Title: ABTB2 (Ankyrin repeat and BTB/POZ domain-containing protein 2) in Homo sapiens

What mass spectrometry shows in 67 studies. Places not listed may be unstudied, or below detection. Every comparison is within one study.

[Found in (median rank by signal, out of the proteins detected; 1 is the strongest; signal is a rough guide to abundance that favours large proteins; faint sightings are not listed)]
  skin tumor [rank 1300 of 6500 (1 study)]
  D283 Med cells [rank 1900 of 9600 (1 study)]
  articular chondrocytes [rank 2700 of 7200 (1 study)]
  RC-K8 cells [rank 3400 of 7800 (1 study)]
  MD55A3 cells [rank 3600 of 7700 (1 study)]
  iPSC-derived neuronal cells [rank 3800 of 7600 (1 study)]
  blastocyst [rank 3300 of 5800 (1 study)]
  intestinal epithelial cell monolayers [rank 3200 of 5500 (1 study)]
  jejunal enterocytes [rank 3400 of 6200 (1 study)]
  MDA-MB-468 cells [rank 4100 of 8800 (2 studies, 3000 to 5300)]
  HUVEC-CS cells [rank 3600 of 5900 (1 study)]
  MDA-MB-231 cells [rank 4000 of 6600 (5 studies, 3400 to 6300)]
  iPSC-derived dopaminergic neurons [rank 4600 of 8800 (1 study)]
  melanoma cells [rank 4300 of 7400 (1 study)]
  MCF7 cells [rank 3900 of 6100 (2 studies, 2300 to 5500)]
  iPSC-derived cardiomyocytes [rank 4100 of 6500 (1 study)]
  NCI-H1568 cells [rank 4300 of 7200 (1 study)]
  cardiac organoids [rank 4200 of 6600 (1 study)]
  kidney tubular epithelial cells [rank 4900 of 9200 (1 study)]
  2-cell embryo [rank 4100 of 6100 (1 study)]
  HCCLM3 cells [rank 4100 of 5800 (1 study)]
  intestinal organoid monolayers (Homo sapiens with microbial community) [rank 4300 of 6300 (1 study)]
  iPSC-derived neural cells [rank 5100 of 8300 (1 study)]
  HEK293 Flp-In cells [rank 5200 of 8400 (1 study)]
  Calu-3 cells (Homo sapiens with Severe acute respiratory syndrome coronavirus 2) [rank 4900 of 7400 (1 study)]
  A549 cells [rank 5400 of 8700 (2 studies, 4700 to 6000)]
  medulloblastoma [rank 5000 of 7200 (1 study)]
  PANC-1 cells [rank 5700 of 8500 (2 studies, 5500 to 5800)]
  SK-MEL-28 cells [rank 6800 of 11000 (1 study)]
  iPSC-derived macrophages [rank 6300 of 9100 (1 study)]
  HEK293 cells [rank 7100 of 11000 (1 study)]

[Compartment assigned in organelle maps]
  cytosol, including cytoskeleton [HCC827 cells, NCI-H322 cells]
  cytosol [NCI-H2009 cells, HEK293 cells]

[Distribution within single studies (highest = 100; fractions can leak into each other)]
  HCC1143 cells 100, SUM149PT cells 92, BT-20 cells 77, CAL-51 cells 58, down to MDA-MB-157 cells 39
  MDA-MB-468 cells 100, HCC1599 cells 59, MDA-MB-231 cells 58, BT-549 cells 57, down to HCC1937 cells 43
  COG-LL-356h cells 100, NALM-16 cells 63, MOLT-14 cells 49, CCRF-SB cells 48, down to COG-LL-394h cells 15

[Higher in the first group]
  human Calu-3 lung adenocarcinoma cells | ancestral SARS-CoV-2 (3 days) vs UV-inactivated ancestral virus | 1.4-fold (n=3)
  human Calu-3 lung adenocarcinoma cells | ancestral SARS-CoV-2 (3 days) vs not infected | 1.4-fold (n=3)
  human Calu-3 lung adenocarcinoma cells | alpha variant SARS-CoV-2 (3 days) vs not infected | 1.4-fold (n=3)
  human Calu-3 lung adenocarcinoma cells | alpha variant SARS-CoV-2 (7 days) vs not infected | 1.5-fold (n=3)
  cultured human cells | FBL knockdown vs scrambled control, 96 h | 1.4-fold (n=3)
  patient-derived GNS166 glioma stem cells cultured as adherent neural stem cell cultures | 5 µM FRB44 vs untreated | 1.6-fold (n=4)
  human HT-1080 fibrosarcoma cells | elesclomol with CuCl2 vs vehicle (DMSO) | 1.4-fold (n=3)
  proliferative early-passage human IMR90 lung fibroblasts | Inflachromene (5 days) vs untreated | quantified only in Inflachromene (n=3)
  induced hepatocytes differentiated from human iPSCs in culture vs human induced pluripotent stem cells | induced hepatocytes vs iPSCs, both control | quantified only in iHep control (n=5)
  human hiPSC-derived Ngn2-induced neurons vs human hiPSCs | Ngn2-induced neurons (18 days) vs hiPSCs | 3.7-fold (n=2)
  human iPSC-derived cells carrying doxycycline-inducible NGN2, cultured feeder-free | day 14 of neuronal induction vs undifferentiated iPSCs | 1.5-fold (n=3)
  human Ff-I01 iPSCs differentiated into hepatocyte-like cells in 2D culture | day 7 of differentiation vs day 0 iPSCs | 1.5-fold (n=3)
  human Ff-I01 iPSCs differentiated into hepatocyte-like cells in 2D culture | day 9 of differentiation vs day 0 iPSCs | 2.7-fold (n=3)
  human Ff-I01 iPSCs differentiated into hepatocyte-like cells in 2D culture | day 11 of differentiation vs day 0 iPSCs | 3.3-fold (n=3)
  human Ff-I01 iPSCs differentiated into hepatocyte-like cells in 2D culture | day 13 of differentiation vs day 0 iPSCs | 2.5-fold (n=3)
  immortalized human KM155C25 skeletal muscle satellite cells | differentiation day 2 (48 h) vs proliferating myoblasts (day -1) | 1.4-fold (n=3)
  immortalized human KM155C25 skeletal muscle satellite cells | differentiation day 3 (72 h) vs proliferating myoblasts (day -1) | 1.8-fold (n=3)
  immortalized human KM155C25 skeletal muscle satellite cells | differentiation day 4 (96 h) vs proliferating myoblasts (day -1) | 1.9-fold (n=3)
  human LUHMES cells differentiated towards neurons in culture | day 15 of differentiation vs day 0, wild type | quantified only in WT day 15 (n=3)
  human MDA-MB-231 breast cancer cells | palbociclib (7 days) vs DMSO, in serum-containing medium | 1.3-fold (n=2)
  in vitro polarized macrophages derived from blood monocytes of healthy donors | M1 polarization (LPS + IFN-gamma) vs M2 polarization (IL-4 + IL-13) | quantified only in M1 macrophages (n=3)
  human pancreatic ductal adenocarcinoma cells | sotorasib (5 days) vs DMSO | 1.6-fold (n=3)
  human ReNcell neural stem cells differentiated into neurons | day 18 vs day 0 of neuronal induction, 2D culture | 1.9-fold (n=2)
  human ReNcell neural stem cells differentiated into neurons | day 18 vs day 0 of neuronal induction, 3D culture | 1.5-fold (n=2)
  human SH-SY5Y neuroblastoma cells | differentiation for 10 days vs undifferentiated, wild type | quantified only in WT differentiated 10 (n=3)
  human SW620 colorectal adenocarcinoma cells vs human SW480 colorectal adenocarcinoma cells | SW620 vs SW480 cells | 1.4-fold (n=3)

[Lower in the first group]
  human clear cell renal cell carcinoma (ccRCC) cell line cells | STBD1 siRNA knockdown vs control siRNA | 1.7-fold (n=3)
  embryoid bodies differentiated from human HS980 embryonic stem cells vs human HS980 embryonic stem cells | embryoid body differentiation vs undifferentiated stem cells | 1.4-fold (n=3)
  human HCC827 lung adenocarcinoma cells | gefitinib-resistant HCC827/GR vs parental HCC827 | quantified only in HCC827 parental (n=3)
  human HT-1080 cells | NCGC-6782 (1 µM, 24 h) vs DMSO | 7.7-fold (n=4)
  H9 human embryonic stem cells differentiating into induced neurons by NGN2 induction | day 1 vs day 0 of neuronal differentiation | 1.5-fold (n=2)
  H9 human embryonic stem cells differentiating into induced neurons by NGN2 induction | day 4 vs day 0 of neuronal differentiation | 1.3-fold (n=2)
  H9 human embryonic stem cells differentiating into induced neurons by NGN2 induction | day 6 vs day 0 of neuronal differentiation | 1.5-fold (n=2)
  human MD55A3 melanoma cells | IFNγ (250 U/ml, 48 h) vs untreated | 23-fold (n=2)
  human ReNcell neural stem cells differentiated into neurons | day 3 vs day 0 of neuronal induction, 2D culture | 1.9-fold (n=2)
  human UM-Chor1 chordoma cells expressing Cas9 | TBXT-inhibiting DARPin D4 vs control DARPin E3_5, both with non-targeting sgRNA | 1.6-fold (n=3)

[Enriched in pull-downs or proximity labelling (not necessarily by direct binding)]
  streptavidin pull-downs of APEX2-biotinylated proteins from human HEK293T cells | lysosomal APEX2 (LAMP1) vs cytosolic APEX2 (NES) | 2.8-fold (n=3)

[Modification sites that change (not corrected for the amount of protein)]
  S365 phosphorylation (Q8N961): human DLD-1 cells | 10% serum (10 min) vs untreated | 4.4-fold lower (n=4)
  S365 phosphorylation (Q8N961): human SW-480 colorectal adenocarcinoma cells | LB-100 (4 µM, 12 h) vs untreated | 2-fold higher (n=4)